# Pcm1 (Pericentriolar material 1 protein), Mus musculus [Q9R0L6] (entries 1 to 201 of 402)

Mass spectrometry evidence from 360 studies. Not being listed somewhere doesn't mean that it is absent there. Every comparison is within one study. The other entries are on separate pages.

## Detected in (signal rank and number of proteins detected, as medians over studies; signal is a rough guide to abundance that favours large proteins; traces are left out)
- ML-1 cells  no. 170 of 7000 (1 study)
- MH22a cells  no. 210 of 6300 (1 study)
- B16-F10 cells  no. 300 of 7400 (1 study)
- Th17 cells  no. 290 of 6000 (1 study)
- embryo head  no. 430 of 7400 (1 study)
- spermatocytes  no. 430 of 7000 (1 study)
- spermatogonia  no. 460 of 5900 (2 studies, 310 to 620)
- round spermatids  no. 610 of 6100 (2 studies, 160 to 1100)
- E0771 cells  no. 650 of 6000 (1 study)
- testis  no. 580 of 4800 (8 studies, middle half 180 to 1100)
- cancer-associated fibroblasts  no. 630 of 5500 (1 study)
- neocortex  no. 730 of 5100 (1 study)
- alveolar type 2 cells  no. 670 of 3700 (1 study)
- somites  no. 1100 of 7500 (1 study)
- B16 cells  no. 960 of 5600 (1 study)
- pluripotent stem cells  no. 1100 of 7000 (1 study)
- colon epithelium (Mus musculus with Citrobacter rodentium)  no. 1000 of 6300 (1 study)
- Neuro-2a cells  no. 1200 of 6900 (3 studies, 860 to 1400)
- anterior presomitic mesoderm  no. 1200 of 7500 (1 study)
- posterior presomitic mesoderm  no. 1300 of 7400 (1 study)
- lymph node T cells  no. 1300 of 7000 (1 study)
- blood progenitor cells  no. 1400 of 8300 (1 study)
- spinal cord neural stem cells  no. 1300 of 5400 (1 study)
- diaphragm  no. 1400 of 6100 (1 study)
- Ba/F3 cells  no. 1300 of 5300 (2 studies)
- muscle stem cells  no. 1500 of 6900 (1 study)
- forebrain  no. 1600 of 7600 (1 study)
- induced regulatory T cells  no. 1200 of 3800 (1 study)
- CGR8 cells  no. 1500 of 6000 (1 study)
- embryonic stem cells  no. 1400 of 5000 (23 studies, middle half 1200 to 1800)
- late 1-cell embryo  no. 1500 of 5200 (2 studies, 1400 to 1500)
- head  no. 1600 of 5800 (1 study)
- cortical neurons (Mus musculus with West Nile virus)  no. 1400 of 4800 (1 study)
- fibroblasts  no. 1700 of 6400 (2 studies, 1400 to 1900)
- triceps brachii muscle  no. 930 of 2000 (1 study)
- bone marrow-derived macrophages  no. 1800 of 7000 (4 studies, 670 to 5200)
- heart left ventricle  no. 1600 of 5100 (2 studies, 1300 to 1900)
- neural progenitor cells  no. 1500 of 4600 (2 studies, 1500 to 1600)
- Th2 cells  no. 1900 of 7200 (2 studies, 1700 to 2200)
- NSC-34 cells  no. 1800 of 6300 (1 study)
- oocytes  no. 1200 of 2800 (4 studies, 500 to 2200)
- MII oocytes  no. 1700 of 5200 (3 studies, 1500 to 1800)
- cortical GFP-negative cells  no. 1500 of 3900 (2 studies, 840 to 2200)
- MIN6 cells  no. 2200 of 8300 (1 study)
- 1-cell embryo  no. 1200 of 2500 (1 study)
- NIH-3T3 cells  no. 1700 of 4900 (7 studies, 920 to 2600)
- gastruloids  no. 1800 of 5000 (1 study)
- full-grown oocytes  no. 1500 of 3200 (2 studies, 1200 to 1700)
- bone marrow inflammatory monocytes  no. 2100 of 6700 (1 study)
- thalamus  no. 2500 of 8800 (1 study)
- AML cells  no. 2000 of 5600 (1 study)
- colon epithelial cells  no. 2100 of 5800 (4 studies, 1100 to 3200)
- intestinal crypts  no. 1700 of 4100 (1 study)
- glomeruli  no. 2700 of 9700 (1 study)
- embryo  no. 2000 of 5400 (2 studies, 1800 to 2300)
- C2C12 cells  no. 2100 of 6100 (2 studies, 1600 to 2700)
- heart  no. 1900 of 4400 (16 studies, middle half 1400 to 3200)
- B cells  no. 2300 of 6800 (2 studies, 570 to 4100)
- hepatoma cells  no. 2700 of 8600 (1 study)
- pancreatic islets  no. 2700 of 8400 (3 studies, 1200 to 4600)
- retina  no. 2200 of 5900 (6 studies, 570 to 4000)
- embryonic fibroblasts  no. 2300 of 6400 (17 studies, middle half 1800 to 3300)
- podocytes  no. 2500 of 7400 (1 study)
- bEnd.3 cells  no. 2200 of 5600 (1 study)
- embryonic cerebral cortex  no. 2300 of 6200 (2 studies, 1600 to 3100)
- cortical neurons  no. 2300 of 6000 (5 studies, 770 to 4000)
- preCFU-E bone marrow progenitors  no. 2000 of 4400 (1 study)
- activated splenocytes  no. 2200 of 5000 (1 study)
- LLC cells  no. 2300 of 5500 (1 study)
- NCU10K cells  no. 1900 of 3600 (1 study)
- KP-1 cells  no. 1900 of 3600 (1 study)
- cortical astrocytes  no. 2500 of 6500 (1 study)
- cecum  no. 2100 of 4200 (1 study)
- kidney medullary cells  no. 2100 of 4200 (1 study)
- N9 microglia  no. 2600 of 6300 (1 study)
- liver sinusoidal endothelial cells  no. 2700 of 6500 (1 study)
- bone marrow pro/pre-B cells  no. 2100 of 4200 (1 study)
- CLU177 cells  no. 2100 of 4100 (1 study)
- MPC3 cells  no. 1700 of 2500 (1 study)
- MutuDC cells  no. 2800 of 6400 (1 study)
- neural stem cells  no. 2200 of 4000 (3 studies, 1900 to 2500)
- mIMCD-3 cells  no. 2500 of 5100 (2 studies)
- brown adipose tissue  no. 2800 of 6300 (2 studies, 1600 to 3900)
- spinal cord stem cell cultures  no. 2500 of 4900 (1 study)
- MEF cells  no. 2500 of 5100 (1 study)
- Pfa1 cells  no. 2300 of 4100 (1 study)
- T cells  no. 2900 of 6800 (2 studies, 2200 to 3700)
- intestine  no. 3200 of 7800 (2 studies, 3000 to 3300)
- Hoxb8 progenitor cells  no. 2500 of 4800 (1 study)
- cardiomyocytes  no. 2800 of 5800 (2 studies, 1800 to 3800)
- subcutaneous adipose tissue  no. 3400 of 8700 (1 study)
- activated B cells  no. 3200 of 7800 (2 studies, 2800 to 3700)
- inhibitory forebrain neurons  no. 2200 of 3800 (1 study)
- late 2-cell embryo  no. 2700 of 5200 (2 studies, 2600 to 2700)
- pancreatic epithelial cells  no. 2700 of 5400 (1 study)
- activated CD4+ T cells  no. 2500 of 4600 (2 studies, 2100 to 3000)
- RAW264.7 cells  no. 2800 of 5500 (2 studies, 2300 to 3300)
- lung tumor  no. 2700 of 5000 (2 studies, 2600 to 2700)
- CD8+ T cells  no. 3200 of 7100 (9 studies, middle half 2300 to 3900)
- AML12 cells  no. 2400 of 4100 (3 studies, 1900 to 3500)
- ovary  no. 3100 of 6900 (2 studies, 2900 to 3400)
- soleus muscle  no. 2600 of 4800 (1 study)
- intestinal organoids  no. 2800 of 5300 (2 studies, 2500 to 3000)
- mini-oocytes  no. 3000 of 6000 (1 study)
- dorsal root ganglion  no. 3600 of 8800 (2 studies, 3000 to 4200)
- hematopoietic progenitor cells  no. 3100 of 6600 (1 study)
- liver  no. 3100 of 6600 (15 studies, middle half 2400 to 4500)
- skeletal muscle  no. 2400 of 3800 (5 studies, 1400 to 4100)
- lens  no. 2200 of 3200 (1 study)
- gastric epithelial cells  no. 2600 of 4400 (1 study)
- immortalized bone marrow-derived macrophages  no. 2800 of 5100 (3 studies, 2600 to 3600)
- astrocytes  no. 3300 of 6800 (2 studies, 2300 to 4200)
- BV-2 cells  no. 3100 of 6200 (3 studies, 1700 to 4200)
- retinal progenitor cells  no. 2800 of 4700 (1 study)
- blastocyst  no. 2700 of 4400 (3 studies, 2400 to 3000)
- kidney tubules  no. 3100 of 6100 (2 studies, 2700 to 3600)
- microglia  no. 3400 of 7000 (5 studies, 1600 to 4500)
- dentate gyrus granule cell layer  no. 2500 of 3700 (1 study)
- naive CD4+ T cells  no. 2500 of 3800 (1 study)
- fetal liver HSPCs  no. 2500 of 3800 (1 study)
- brain  no. 3500 of 6900 (11 studies, middle half 3300 to 3800)
- mast cells  no. 3400 of 6600 (1 study)
- J774A.1 cells  no. 3200 of 5900 (1 study)
- skin fibroblasts  no. 3100 of 5400 (1 study)
- cardiac outflow tract  no. 3300 of 6200 (1 study)
- CD4+ T cells  no. 3600 of 7100 (5 studies, 2000 to 5000)
- cerebral cortex  no. 3500 of 6700 (4 studies, 2900 to 4100)
- BMA3.1A7 cells  no. 3200 of 5500 (1 study)
- epididymal white adipose tissue  no. 3300 of 6200 (3 studies, 2900 to 4900)
- small intestine  no. 3100 of 5200 (1 study)
- visceral adipose tissue  no. 4000 of 8700 (1 study)
- spleen  no. 3600 of 7000 (4 studies, 2700 to 4500)
- quadriceps muscle  no. 3000 of 4700 (2 studies, 2600 to 3300)
- kidney  no. 3500 of 6700 (8 studies, middle half 2300 to 3700)
- striatum  no. 3800 of 7800 (3 studies, 2000 to 4700)
- forebrain excitatory neurons  no. 3000 of 4700 (1 study)
- lung adenocarcinoma cells  no. 3200 of 5500 (1 study)
- spleen B cells  no. 3400 of 5900 (2 studies, 3100 to 3600)
- gastrocnemius muscle  no. 3000 of 4700 (2 studies, 2500 to 3400)
- hippocampus  no. 3500 of 6500 (9 studies, middle half 3500 to 3800)
- preMegE bone marrow progenitors  no. 2900 of 4200 (1 study)
- tenocytes  no. 3500 of 6200 (1 study)
- cerebellum  no. 3600 of 6300 (4 studies, 3200 to 4200)
- spinal cord macrophages  no. 4100 of 8400 (1 study)
- lung  no. 3600 of 6300 (13 studies, middle half 2600 to 4300)
- right ventricle  no. 3100 of 4800 (2 studies, 2900 to 3300)
- pancreatic cancer organoids  no. 3300 of 5100 (1 study)
- immortalized macrophages  no. 3200 of 4900 (1 study)
- small cell lung cancer cells  no. 3500 of 5700 (1 study)
- IMG microglial cells  no. 4100 of 7700 (2 studies, 3400 to 4700)
- paw skin  no. 3800 of 6900 (2 studies, 3600 to 4100)
- prefrontal cortex  no. 3700 of 6300 (2 studies, 3600 to 3700)
- cytotoxic T cells  no. 3800 of 6700 (4 studies, 2900 to 3900)
- LM3 cells  no. 3500 of 5800 (1 study)
- right atrium  no. 3500 of 5500 (2 studies, 3300 to 3700)
- kidney glomerulus  no. 4500 of 8800 (1 study)
- thymus  no. 4300 of 8000 (1 study)
- pancreatic cancer cells  no. 4100 of 7100 (1 study)
- calvarial osteoblasts  no. 3400 of 4800 (1 study)
- neural retina  no. 3900 of 6200 (2 studies, 3600 to 4100)
- stomach  no. 4300 of 7700 (3 studies, 4300 to 5000)
- primary myoblasts  no. 3900 of 6000 (1 study)
- glomerulus  no. 4600 of 7400 (2 studies, 3700 to 5400)
- lung fibroblasts  no. 4500 of 7100 (1 study)
- Hepa 1-6 cells  no. 4800 of 7800 (1 study)
- gonadal adipose tissue  no. 4400 of 6400 (1 study)
- large intestine  no. 4700 of 7300 (1 study)
- pancreas  no. 4800 of 7400 (2 studies, 4600 to 5000)
- intestinal epithelial cells  no. 4900 of 7300 (1 study)
- primary neurons  no. 5500 of 9200 (1 study)
- thoracic aorta  no. 5200 of 7900 (1 study)
- colon  no. 5600 of 8200 (2 studies, 5000 to 6200)

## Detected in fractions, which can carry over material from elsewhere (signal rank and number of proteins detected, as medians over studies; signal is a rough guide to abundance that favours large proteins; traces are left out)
- B16-F10 cells, protein aggregates  no. 88 of 1400 (1 study)
- pachytene/diplotene/diakinesis spermatocytes, chromatin  no. 110 of 2000 (1 study)
- neocortex, polysomes  no. 120 of 2000 (1 study)
- embryonic stem cells, mitotic chromosomes  no. 230 of 3100 (1 study)
- retina outer nuclear layer, outer nuclear layer  no. 290 of 3200 (1 study)
- pluripotent stem cells, chromatin  no. 390 of 5600 (1 study)
- retina photoreceptor segments, photoreceptor segments  no. 330 of 3000 (1 study)
- leptotene/zygotene spermatocytes, chromatin  no. 260 of 1700 (1 study)
- testis, 80S ribosomes  no. 240 of 1400 (1 study)
- neocortex, 80S ribosomes  no. 350 of 2200 (1 study)
- epiblast stem cells, chromatin  no. 620 of 4000 (1 study)
- iKras PDAC cells, RNA-bound proteins (OOPS interface)  no. 500 of 2200 (1 study)
- early differentiated embryonic stem cells, chromatin  no. 860 of 4200 (1 study)
- embryonic stem cells, nucleus  no. 1100 of 4900 (2 studies, 620 to 1500)
- embryonic stem cells, chromatin  no. 950 of 3500 (5 studies, 700 to 1200)
- stem cells, chromatin  no. 1300 of 4600 (1 study)
- brain microvessels, microvascular fragments  no. 2600 of 9100 (1 study)

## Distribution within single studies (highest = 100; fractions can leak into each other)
- kidney 100, brain 75, liver 40
- late 1-cell embryo 100, MII oocytes 82, late 2-cell embryo 43
- late 1-cell embryo 100, MII oocytes 86, blastocyst 57, 8-cell embryo 43, down to 4-cell embryo 39
- BV-2 cells 100, microglia 64, cultured microglia 26

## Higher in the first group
- LPS + IL-4 stimulation vs naive [primary B cells from mouse lymph nodes, activated in culture]: 1.6x (n=3)
- activated vs naive [primary B cells from mouse lymph nodes]: 2.2x (n=3)
- anti-CD40 + IL-4 (40 h) vs naive [B cells purified from lymph nodes of adult C57BL/6 mice]: 2x (n=3)
- anti-IgM + anti-CD40 (40 h) vs naive [B cells purified from lymph nodes of adult C57BL/6 mice]: 1.8x (n=3)
- anti-IgM + anti-CD40 + IL-4 (40 h) vs naive [B cells purified from lymph nodes of adult C57BL/6 mice]: 1.9x (n=3)
- anti-IgM + IL-4 (40 h) vs naive [B cells purified from lymph nodes of adult C57BL/6 mice]: 2x (n=3)
- CD3/CD28 stimulation for 48 h vs not stimulated, Foxk1 knockout [CD8+ T cells from wild-type mice]: 1.6x (n=4)
- wild-type C. rodentium-attached cells (6 dpi) vs uninfected [EpCAM+ colonic epithelial cells sorted from distal colon of C57BL/6 mice]: 1.5x (n=3)